== ZNF224 (Zinc finger protein 224), Homo sapiens [Q9NZL3] ==

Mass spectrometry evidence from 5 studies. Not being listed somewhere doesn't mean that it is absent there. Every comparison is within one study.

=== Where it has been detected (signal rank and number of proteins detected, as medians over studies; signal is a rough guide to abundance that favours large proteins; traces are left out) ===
  frontal cortex — rank 2600 of 3700 (1 study)
  N/TERT-1 keratinocytes — rank 4700 of 6900 (1 study)
  Merkel cell carcinoma xenograft tumor (Homo sapiens with Mus musculus) — rank 5900 of 11000 (1 study)
  T-REx-293 cells — rank 6200 of 8900 (1 study)

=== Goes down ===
  human HEK cells with inducible His-tagged SPG7; doxycycline-induced SPG7 E409Q vs uninduced (DMSO): 1.7-fold (n=5)